# OJ1136_D11.130, Os07g0637400 protein, Oryza sativa [Q8H5R6]

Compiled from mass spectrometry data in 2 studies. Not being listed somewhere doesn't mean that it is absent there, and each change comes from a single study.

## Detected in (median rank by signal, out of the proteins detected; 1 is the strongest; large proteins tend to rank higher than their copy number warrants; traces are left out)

  seedling [rank 2800 of 4200 (1 study)]

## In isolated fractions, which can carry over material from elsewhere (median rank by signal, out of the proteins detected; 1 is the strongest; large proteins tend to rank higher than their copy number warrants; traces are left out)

  leaf sheath, plasma membrane [rank 200 of 1900 (1 study)]
  leaf, plasma membrane [rank 220 of 2000 (1 study)]
  etiolated seedling, plasma membrane [rank 200 of 1500 (1 study)]